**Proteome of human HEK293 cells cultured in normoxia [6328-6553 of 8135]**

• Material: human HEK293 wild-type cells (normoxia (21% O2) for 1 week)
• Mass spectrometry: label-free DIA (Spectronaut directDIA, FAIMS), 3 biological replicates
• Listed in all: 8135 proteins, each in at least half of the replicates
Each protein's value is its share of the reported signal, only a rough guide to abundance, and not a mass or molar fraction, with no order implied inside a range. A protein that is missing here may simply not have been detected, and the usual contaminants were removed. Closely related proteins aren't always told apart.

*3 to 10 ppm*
{"symbol": "ACD", "protein_id": "Q96AP0", "description": "Adrenocortical dysplasia protein homolog"}
{"symbol": "ACSS2", "protein_id": "Q9NR19", "description": "Acetyl-coenzyme A synthetase, cytoplasmic"}
{"symbol": "ANAPC13", "protein_id": "Q9BS18", "description": "Anaphase-promoting complex subunit 13"}
{"symbol": "AP4B1", "protein_id": "Q9Y6B7", "description": "AP-4 complex subunit beta-1"}
{"symbol": "AP4M1", "protein_id": "O00189", "description": "AP-4 complex subunit mu-1"}
{"symbol": "AP5B1", "protein_id": "Q2VPB7", "description": "AP-5 complex subunit beta-1"}
{"symbol": "ARFGEF2", "protein_id": "Q9Y6D5", "description": "Brefeldin A-inhibited guanine nucleotide-exchange protein 2"}
{"symbol": "ARG1", "protein_id": "P05089", "description": "Arginase-1"}
{"symbol": "ARHGAP11A", "protein_id": "Q6P4F7", "description": "Rho GTPase-activating protein 11A"}
{"symbol": "ARL6", "protein_id": "Q9H0F7", "description": "ADP-ribosylation factor-like protein 6"}
{"symbol": "ARMC9", "protein_id": "Q7Z3E5", "description": "LisH domain-containing protein ARMC9"}
{"symbol": "ASB6", "protein_id": "Q9NWX5", "description": "Ankyrin repeat and SOCS box protein 6"}
{"symbol": "ASDURF", "protein_id": "L0R819", "description": "ASNSD1 upstream open reading frame protein"}
{"symbol": "ATF7", "protein_id": "P17544", "description": "Cyclic AMP-dependent transcription factor ATF-7"}
{"symbol": "BACE2", "protein_id": "Q9Y5Z0", "description": "Beta-secretase 2"}
{"symbol": "BANP", "protein_id": "Q8N9N5", "description": "Protein BANP"}
{"symbol": "BCAR1", "protein_id": "P56945", "description": "Breast cancer anti-estrogen resistance protein 1"}
{"symbol": "BCL2L12", "protein_id": "Q9HB09", "description": "Bcl-2-like protein 12"}
{"symbol": "BICRA", "protein_id": "Q9NZM4", "description": "BRD4-interacting chromatin-remodeling complex-associated protein"}
{"symbol": "BIRC5", "protein_id": "O15392", "description": "Baculoviral IAP repeat-containing protein 5"}
{"symbol": "BOLA1", "protein_id": "Q9Y3E2", "description": "BolA-like protein 1"}
{"symbol": "BRAF", "protein_id": "P15056", "description": "Serine/threonine-protein kinase B-raf"}
{"symbol": "BTN3A3", "protein_id": "O00478", "description": "Butyrophilin subfamily 3 member A3"}
{"symbol": "BTRC", "protein_id": "Q9Y297", "description": "F-box/WD repeat-containing protein 1A"}
{"symbol": "C2CD2", "protein_id": "Q9Y426", "description": "C2 domain-containing protein 2"}
{"symbol": "C6orf47", "protein_id": "O95873", "description": "Uncharacterized protein C6orf47"}
{"symbol": "CALCOCO1", "protein_id": "Q9P1Z2", "description": "Calcium-binding and coiled-coil domain-containing protein 1"}
{"symbol": "CAMK1D", "protein_id": "Q8IU85", "description": "Calcium/calmodulin-dependent protein kinase type 1D"}
{"symbol": "CAMSAP2", "protein_id": "Q08AD1", "description": "Calmodulin-regulated spectrin-associated protein 2"}
{"symbol": "CCDC25", "protein_id": "Q86WR0", "description": "Coiled-coil domain-containing protein 25"}
{"symbol": "CCDC32", "protein_id": "Q9BV29", "description": "Coiled-coil domain-containing protein 32"}
{"symbol": "CCHCR1", "protein_id": "Q8TD31", "description": "Coiled-coil alpha-helical rod protein 1"}
{"symbol": "CCNA2", "protein_id": "P20248", "description": "Cyclin-A2"}
{"symbol": "CCNC", "protein_id": "P24863", "description": "Cyclin-C"}
{"symbol": "CDC42EP4", "protein_id": "Q9H3Q1", "description": "Cdc42 effector protein 4"}
{"symbol": "CDCA7", "protein_id": "Q9BWT1", "description": "Cell division cycle-associated protein 7"}
{"symbol": "CENPE", "protein_id": "Q02224", "description": "Centromere-associated protein E"}
{"symbol": "CENPK", "protein_id": "Q9BS16", "description": "Centromere protein K"}
{"symbol": "CENPQ", "protein_id": "Q7L2Z9", "description": "Centromere protein Q"}
{"symbol": "CEP162", "protein_id": "Q5TB80", "description": "Centrosomal protein of 162 kDa"}
{"symbol": "CEP192", "protein_id": "Q8TEP8", "description": "Centrosomal protein of 192 kDa"}
{"symbol": "CERS4", "protein_id": "Q9HA82", "description": "Ceramide synthase 4"}
{"symbol": "CHAC2", "protein_id": "Q8WUX2", "description": "Glutathione-specific gamma-glutamylcyclotransferase 2"}
{"symbol": "CHST10", "protein_id": "O43529", "description": "Carbohydrate sulfotransferase 10"}
{"symbol": "CIB1", "protein_id": "Q99828", "description": "Calcium and integrin-binding protein 1"}
{"symbol": "CKM", "protein_id": "P06732", "description": "Creatine kinase M-type"}
{"symbol": "COL2A1", "protein_id": "P02458", "description": "Collagen alpha-1(II) chain"}
{"symbol": "COL6A2", "protein_id": "P12110", "description": "Collagen alpha-2(VI) chain"}
{"symbol": "COLGALT2", "protein_id": "Q8IYK4", "description": "Procollagen galactosyltransferase 2"}
{"symbol": "CPS1", "protein_id": "P31327", "description": "Carbamoyl-phosphate synthase [ammonia], mitochondrial"}
{"symbol": "CRACD", "protein_id": "Q6ZU35", "description": "Capping protein-inhibiting regulator of actin dynamics"}
{"symbol": "CRBN", "protein_id": "Q96SW2", "description": "Protein cereblon"}
{"symbol": "DCAF11", "protein_id": "Q8TEB1", "description": "DDB1- and CUL4-associated factor 11"}
{"symbol": "DCBLD1", "protein_id": "Q8N8Z6", "description": "Discoidin, CUB and LCCL domain-containing protein 1"}
{"symbol": "DCDC2", "protein_id": "Q9UHG0", "description": "Doublecortin domain-containing protein 2"}
{"symbol": "DENND4B", "protein_id": "O75064", "description": "DENN domain-containing protein 4B"}
{"symbol": "DHDDS", "protein_id": "Q86SQ9", "description": "Dehydrodolichyl diphosphate synthase complex subunit DHDDS"}
{"symbol": "DHRS1", "protein_id": "Q96LJ7", "description": "Dehydrogenase/reductase SDR family member 1"}
{"symbol": "DHRSX", "protein_id": "Q8N5I4", "description": "Polyprenol dehydrogenase"}
{"symbol": "DNAJC18", "protein_id": "Q9H819", "description": "DnaJ homolog subfamily C member 18"}
{"symbol": "DNMT3B", "protein_id": "Q9UBC3", "description": "DNA (cytosine-5)-methyltransferase 3B"}
{"symbol": "DOHH", "protein_id": "Q9BU89", "description": "Deoxyhypusine hydroxylase"}
{"symbol": "DSTYK", "protein_id": "Q6XUX3", "description": "Dual serine/threonine and tyrosine protein kinase"}
{"symbol": "DUS2", "protein_id": "Q9NX74", "description": "tRNA-dihydrouridine(20) synthase [NAD(P)+]-like"}
{"symbol": "DVL1", "protein_id": "O14640", "description": "Segment polarity protein dishevelled homolog DVL-1"}
{"symbol": "EEF2K", "protein_id": "O00418", "description": "Eukaryotic elongation factor 2 kinase"}
{"symbol": "ELMO1", "protein_id": "Q92556", "description": "Engulfment and cell motility protein 1"}
{"symbol": "ENTPD5", "protein_id": "O75356", "description": "Nucleoside diphosphate phosphatase ENTPD5"}
{"symbol": "EPC1", "protein_id": "Q9H2F5", "description": "Enhancer of polycomb homolog 1"}
{"symbol": "EPC2", "protein_id": "Q52LR7", "description": "Enhancer of polycomb homolog 2"}
{"symbol": "FAM219A", "protein_id": "Q8IW50", "description": "Protein FAM219A"}
{"symbol": "FAM76B", "protein_id": "Q5HYJ3", "description": "Protein FAM76B"}
{"symbol": "FBXO45", "protein_id": "P0C2W1", "description": "F-box/SPRY domain-containing protein 1"}
{"symbol": "FEZ2", "protein_id": "Q9UHY8", "description": "Fasciculation and elongation protein zeta-2"}
{"symbol": "FGFR1OP2", "protein_id": "Q9NVK5", "description": "FGFR1 oncogene partner 2"}
{"symbol": "FHIP2B", "protein_id": "Q86V87", "description": "FHF complex subunit HOOK-interacting protein 2B"}
{"symbol": "FRMD8", "protein_id": "Q9BZ67", "description": "FERM domain-containing protein 8"}
{"symbol": "GARRE1", "protein_id": "O15063", "description": "Granule associated Rac and RHOG effector protein 1"}
{"symbol": "GJA1", "protein_id": "P17302", "description": "Gap junction alpha-1 protein"}
{"symbol": "GKAP1", "protein_id": "Q5VSY0", "description": "G kinase-anchoring protein 1"}
{"symbol": "GNG2", "protein_id": "P59768", "description": "Guanine nucleotide-binding protein G(I)/G(S)/G(O) subunit gamma-2"}
{"symbol": "HAUS2", "protein_id": "Q9NVX0", "description": "HAUS augmin-like complex subunit 2"}
{"symbol": "HES1", "protein_id": "Q14469", "description": "Transcription factor HES-1"}
{"symbol": "HLA-F", "protein_id": "P30511", "description": "HLA class I histocompatibility antigen, alpha chain F"}
{"symbol": "HMCES", "protein_id": "Q96FZ2", "description": "Abasic site processing protein HMCES"}
{"symbol": "HNMT", "protein_id": "P50135", "description": "Histamine N-methyltransferase"}
{"symbol": "HOXB4", "protein_id": "P17483", "description": "Homeobox protein Hox-B4"}
{"symbol": "HPSE", "protein_id": "Q9Y251", "description": "Heparanase"}
{"symbol": "HS6ST2", "protein_id": "Q96MM7", "description": "Heparan-sulfate 6-O-sulfotransferase 2"}
{"symbol": "ICE1", "protein_id": "Q9Y2F5", "description": "Little elongation complex subunit 1"}
{"symbol": "ICMT", "protein_id": "O60725", "description": "Protein-S-isoprenylcysteine O-methyltransferase"}
{"symbol": "IDS", "protein_id": "P22304", "description": "Iduronate 2-sulfatase"}
{"symbol": "IFNAR2", "protein_id": "P48551", "description": "Interferon alpha/beta receptor 2"}
{"symbol": "IFT70A", "protein_id": "Q86WT1", "description": "Intraflagellar transport protein 70A"}
{"symbol": "IFT81", "protein_id": "Q8WYA0", "description": "Intraflagellar transport protein 81 homolog"}
{"symbol": "IL1RAP", "protein_id": "Q9NPH3", "description": "Interleukin-1 receptor accessory protein"}
{"symbol": "IMPA2", "protein_id": "O14732", "description": "Inositol monophosphatase 2"}
{"symbol": "INTS6L", "protein_id": "Q5JSJ4", "description": "Integrator complex subunit 6-like"}
{"symbol": "ISL2", "protein_id": "Q96A47", "description": "Insulin gene enhancer protein ISL-2"}
{"symbol": "JMY", "protein_id": "Q8N9B5", "description": "Junction-mediating and -regulatory protein"}
{"symbol": "KCTD18", "protein_id": "Q6PI47", "description": "BTB/POZ domain-containing protein KCTD18"}
{"symbol": "KYAT1", "protein_id": "Q16773", "description": "Kynurenine--oxoglutarate transaminase 1"}
{"symbol": "LARGE1", "protein_id": "O95461", "description": "Xylosyl- and glucuronyltransferase LARGE1"}
{"symbol": "LGR4", "protein_id": "Q9BXB1", "description": "Leucine-rich repeat-containing G-protein coupled receptor 4"}
{"symbol": "LIMD1", "protein_id": "Q9UGP4", "description": "LIM domain-containing protein 1"}
{"symbol": "LIN37", "protein_id": "Q96GY3", "description": "Protein lin-37 homolog"}
{"symbol": "LMBR1", "protein_id": "Q8WVP7", "description": "Limb region 1 protein homolog"}
{"symbol": "LMF1", "protein_id": "Q96S06", "description": "Lipase maturation factor 1"}
{"symbol": "LYSMD1", "protein_id": "Q96S90", "description": "LysM and putative peptidoglycan-binding domain-containing protein 1"}
{"symbol": "MARVELD3", "protein_id": "Q96A59", "description": "MARVEL domain-containing protein 3"}
{"symbol": "MASTL", "protein_id": "Q96GX5", "description": "Serine/threonine-protein kinase greatwall"}
{"symbol": "MBLAC1", "protein_id": "A4D2B0", "description": "Metallo-beta-lactamase domain-containing protein 1"}
{"symbol": "MDP1", "protein_id": "Q86V88", "description": "Magnesium-dependent phosphatase 1"}
{"symbol": "MEGF9", "protein_id": "Q9H1U4", "description": "Multiple epidermal growth factor-like domains protein 9"}
{"symbol": "MEIOC", "protein_id": "A2RUB1", "description": "Meiosis-specific coiled-coil domain-containing protein MEIOC"}
{"symbol": "MERTK", "protein_id": "Q12866", "description": "Tyrosine-protein kinase Mer"}
{"symbol": "METTL25", "protein_id": "Q8N6Q8", "description": "Probable methyltransferase-like protein 25"}
{"symbol": "Mgu", "protein_id": "P10746", "description": "Uroporphyrinogen-III synthase"}
{"symbol": "MITD1", "protein_id": "Q8WV92", "description": "MIT domain-containing protein 1"}
{"symbol": "MKKS", "protein_id": "Q9HB66", "description": "Alternative protein MKKS"}
{"symbol": "MLLT10", "protein_id": "P55197", "description": "Protein AF-10"}
{"symbol": "MLLT11", "protein_id": "Q13015", "description": "Protein AF1q"}
{"symbol": "MMAA", "protein_id": "Q8IVH4", "description": "Methylmalonic aciduria type A protein, mitochondrial"}
{"symbol": "MOB3A", "protein_id": "Q96BX8", "description": "MOB kinase activator 3A"}
{"symbol": "MRPL35", "protein_id": "Q9NZE8", "description": "Large ribosomal subunit protein bL35m"}
{"symbol": "MTCL1", "protein_id": "Q9Y4B5", "description": "Microtubule cross-linking factor 1"}
{"symbol": "MTRR", "protein_id": "Q9UBK8", "description": "Methionine synthase reductase"}
{"symbol": "MTSS2", "protein_id": "Q765P7", "description": "Protein MTSS 2"}
{"symbol": "MYO5B", "protein_id": "Q9ULV0", "description": "Unconventional myosin-Vb"}
{"symbol": "NDOR1", "protein_id": "Q9UHB4", "description": "NADPH-dependent diflavin oxidoreductase 1"}
{"symbol": "NFKBIL1", "protein_id": "Q9UBC1", "description": "NF-kappa-B inhibitor-like protein 1"}
{"symbol": "NMNAT1", "protein_id": "Q9HAN9", "description": "Nicotinamide/nicotinic acid mononucleotide adenylyltransferase 1"}
{"symbol": "NR2F1", "protein_id": "P10589", "description": "COUP transcription factor 1"}
{"symbol": "OARD1", "protein_id": "Q9Y530", "description": "ADP-ribose glycohydrolase OARD1"}
{"symbol": "OAS3", "protein_id": "Q9Y6K5", "description": "2'-5'-oligoadenylate synthase 3"}
{"symbol": "PCDHGB5", "protein_id": "Q9Y5G0", "description": "Protocadherin gamma-B5"}
{"symbol": "PCGF5", "protein_id": "Q86SE9", "description": "Polycomb group RING finger protein 5"}
{"symbol": "PCIF1", "protein_id": "Q9H4Z3", "description": "mRNA (2'-O-methyladenosine-N(6)-)-methyltransferase"}
{"symbol": "PDRG1", "protein_id": "Q9NUG6", "description": "p53 and DNA damage-regulated protein 1"}
{"symbol": "PHLPP1", "protein_id": "O60346", "description": "PH domain leucine-rich repeat-containing protein phosphatase 1"}
{"symbol": "PIBF1", "protein_id": "Q8WXW3", "description": "Progesterone-induced-blocking factor 1"}
{"symbol": "PKMYT1", "protein_id": "Q99640", "description": "Membrane-associated tyrosine- and threonine-specific cdc2-inhibitory kinase"}
{"symbol": "PLEKHM3", "protein_id": "Q6ZWE6", "description": "Pleckstrin homology domain-containing family M member 3"}
{"symbol": "PLP2", "protein_id": "Q04941", "description": "Proteolipid protein 2"}
{"symbol": "PNMA1", "protein_id": "Q8ND90", "description": "Paraneoplastic antigen Ma1"}
{"symbol": "PPP2R3B", "protein_id": "Q9Y5P8", "description": "Serine/threonine-protein phosphatase 2A regulatory subunit B'' subunit beta"}
{"symbol": "PRMT6", "protein_id": "Q96LA8", "description": "Protein arginine N-methyltransferase 6"}
{"symbol": "PTPRS", "protein_id": "Q13332", "description": "Receptor-type tyrosine-protein phosphatase S"}
{"symbol": "PTRH1", "protein_id": "Q86Y79", "description": "Peptidyl-tRNA hydrolase"}
{"symbol": "QPRT", "protein_id": "Q15274", "description": "Nicotinate-nucleotide pyrophosphorylase [carboxylating]"}
{"symbol": "RAB38", "protein_id": "P57729", "description": "Ras-related protein Rab-38"}
{"symbol": "RASSF7", "protein_id": "Q02833", "description": "Ras association domain-containing protein 7"}
{"symbol": "RCE1", "protein_id": "Q9Y256", "description": "CAAX prenyl protease 2"}
{"symbol": "RCOR3", "protein_id": "Q9P2K3", "description": "REST corepressor 3"}
{"symbol": "REXO1", "protein_id": "Q8N1G1", "description": "RNA exonuclease 1 homolog"}
{"symbol": "RGPD8", "protein_id": "O14715", "description": "RANBP2-like and GRIP domain-containing protein 8"}
{"symbol": "RHBDD1", "protein_id": "Q8TEB9", "description": "Rhomboid-related protein 4"}
{"symbol": "RMI2", "protein_id": "Q96E14", "description": "RecQ-mediated genome instability protein 2"}
{"symbol": "RND3", "protein_id": "P61587", "description": "Rho-related GTP-binding protein RhoE"}
{"symbol": "RNF114", "protein_id": "Q9Y508", "description": "E3 ubiquitin-protein ligase RNF114"}
{"symbol": "RPP21", "protein_id": "Q9H633", "description": "Ribonuclease P protein subunit p21"}
{"symbol": "RSAD1", "protein_id": "Q9HA92", "description": "Radical S-adenosyl methionine domain-containing protein 1, mitochondrial"}
{"symbol": "RSPRY1", "protein_id": "Q96DX4", "description": "RING finger and SPRY domain-containing protein 1"}
{"symbol": "SALL1", "protein_id": "Q9NSC2", "description": "Sal-like protein 1"}
{"symbol": "SASS6", "protein_id": "Q6UVJ0", "description": "Spindle assembly abnormal protein 6 homolog"}
{"symbol": "SAT2", "protein_id": "Q96F10", "description": "Thialysine N-epsilon-acetyltransferase"}
{"symbol": "SELENOM", "protein_id": "Q8WWX9", "description": "Selenoprotein M"}
{"symbol": "SENP6", "protein_id": "Q9GZR1", "description": "Sentrin-specific protease 6"}
{"symbol": "SFXN5", "protein_id": "Q8TD22", "description": "Sideroflexin-5"}
{"symbol": "SH3GL2", "protein_id": "Q99962", "description": "Endophilin-A1"}
{"symbol": "SIPA1L1", "protein_id": "O43166", "description": "Signal-induced proliferation-associated 1-like protein 1"}
{"symbol": "SLC25A36", "protein_id": "Q96CQ1", "description": "Solute carrier family 25 member 36"}
{"symbol": "SLX4", "protein_id": "Q8IY92", "description": "Structure-specific endonuclease subunit SLX4"}
{"symbol": "SMO", "protein_id": "Q99835", "description": "Protein smoothened"}
{"symbol": "SMURF2", "protein_id": "Q9HAU4", "description": "E3 ubiquitin-protein ligase SMURF2"}
{"symbol": "SNX25", "protein_id": "Q9H3E2", "description": "Sorting nexin-25"}
{"symbol": "SNX7", "protein_id": "Q9UNH6", "description": "Sorting nexin-7"}
{"symbol": "SORL1", "protein_id": "Q92673", "description": "Sortilin-related receptor"}
{"symbol": "SREBF2", "protein_id": "Q12772", "description": "Sterol regulatory element-binding protein 2"}
{"symbol": "SSX2IP", "protein_id": "Q9Y2D8", "description": "Afadin- and alpha-actinin-binding protein"}
{"symbol": "STARD3", "protein_id": "Q14849", "description": "StAR-related lipid transfer protein 3"}
{"symbol": "STK11", "protein_id": "Q15831", "description": "Serine/threonine-protein kinase STK11"}
{"symbol": "STRADB", "protein_id": "Q9C0K7", "description": "STE20-related kinase adapter protein beta"}
{"symbol": "SURF2", "protein_id": "Q15527", "description": "Surfeit locus protein 2"}
{"symbol": "TACC2", "protein_id": "O95359", "description": "Transforming acidic coiled-coil-containing protein 2"}
{"symbol": "TAF9", "protein_id": "Q16594", "description": "Transcription initiation factor TFIID subunit 9"}
{"symbol": "TBC1D8B", "protein_id": "Q0IIM8", "description": "TBC1 domain family member 8B"}
{"symbol": "TBCEL", "protein_id": "Q5QJ74", "description": "Tubulin-specific chaperone cofactor E-like protein"}
{"symbol": "TBCK", "protein_id": "Q8TEA7", "description": "TBC domain-containing protein kinase-like protein"}
{"symbol": "TDP2", "protein_id": "O95551", "description": "Tyrosyl-DNA phosphodiesterase 2"}
{"symbol": "TDRD3", "protein_id": "Q9H7E2", "description": "Tudor domain-containing protein 3"}
{"symbol": "TECPR2", "protein_id": "O15040", "description": "Tectonin beta-propeller repeat-containing protein 2"}
{"symbol": "TENT2", "protein_id": "Q6PIY7", "description": "Poly(A) RNA polymerase GLD2"}
{"symbol": "TFE3", "protein_id": "P19532", "description": "Transcription factor E3"}
{"symbol": "TLE4", "protein_id": "Q04727", "description": "Transducin-like enhancer protein 4"}
{"symbol": "TLE5", "protein_id": "Q08117", "description": "TLE family member 5"}
{"symbol": "TMCC3", "protein_id": "Q9ULS5", "description": "Transmembrane and coiled-coil domain protein 3"}
{"symbol": "TMED8", "protein_id": "Q6PL24", "description": "Protein TMED8"}
{"symbol": "TMEM248", "protein_id": "Q9NWD8", "description": "Transmembrane protein 248"}
{"symbol": "TMEM263", "protein_id": "Q8WUH6", "description": "Transmembrane protein 263"}
{"symbol": "TOMM40L", "protein_id": "Q969M1", "description": "Mitochondrial import receptor subunit TOM40B"}
{"symbol": "TOPORS", "protein_id": "Q9NS56", "description": "E3 ubiquitin-protein ligase Topors"}
{"symbol": "TP53I3", "protein_id": "Q53FA7", "description": "Quinone oxidoreductase PIG3"}
{"symbol": "TRAF3IP1", "protein_id": "Q8TDR0", "description": "TRAF3-interacting protein 1"}
{"symbol": "TRIM41", "protein_id": "Q8WV44", "description": "E3 ubiquitin-protein ligase TRIM41"}
{"symbol": "TRPT1", "protein_id": "Q86TN4", "description": "tRNA 2'-phosphotransferase 1"}
{"symbol": "TTC21B", "protein_id": "Q7Z4L5", "description": "Tetratricopeptide repeat protein 21B"}
{"symbol": "TUBB3", "protein_id": "Q13509", "description": "Tubulin beta-3 chain"}
{"symbol": "TUFT1", "protein_id": "Q9NNX1", "description": "Tuftelin"}
{"symbol": "UBAC1", "protein_id": "Q9BSL1", "description": "Ubiquitin-associated domain-containing protein 1"}
{"symbol": "UPRT", "protein_id": "Q96BW1", "description": "Uracil phosphoribosyltransferase homolog"}
{"symbol": "USP33", "protein_id": "Q8TEY7", "description": "Ubiquitin carboxyl-terminal hydrolase 33"}
{"symbol": "USP54", "protein_id": "Q70EL1", "description": "Ubiquitin carboxyl-terminal hydrolase 54"}
{"symbol": "VPS37A", "protein_id": "Q8NEZ2", "description": "Vacuolar protein sorting-associated protein 37A"}
{"symbol": "VPS54", "protein_id": "Q9P1Q0", "description": "Vacuolar protein sorting-associated protein 54"}
{"symbol": "WBP4", "protein_id": "O75554", "description": "WW domain-binding protein 4"}
{"symbol": "WHR1", "protein_id": "P49842", "description": "Winged helix repair factor 1"}
{"symbol": "ZBTB34", "protein_id": "Q8NCN2", "description": "Zinc finger and BTB domain-containing protein 34"}
{"symbol": "ZBTB40", "protein_id": "Q9NUA8", "description": "Zinc finger and BTB domain-containing protein 40"}
{"symbol": "ZDHHC12", "protein_id": "Q96GR4", "description": "Palmitoyltransferase ZDHHC12"}
{"symbol": "ZFHX4", "protein_id": "Q86UP3", "description": "Zinc finger homeobox protein 4"}
{"symbol": "ZFP64", "protein_id": "Q9NTW7", "description": "Zinc finger protein 64"}
{"symbol": "ZFTRAF1", "protein_id": "P0DTL6", "description": "Zinc finger TRAF-type-containing protein 1"}
{"symbol": "ZNF507", "protein_id": "Q8TCN5", "description": "Zinc finger protein 507"}
{"symbol": "ZNF536", "protein_id": "O15090", "description": "Zinc finger protein 536"}
{"symbol": "ZNF608", "protein_id": "Q9ULD9", "description": "Zinc finger protein 608"}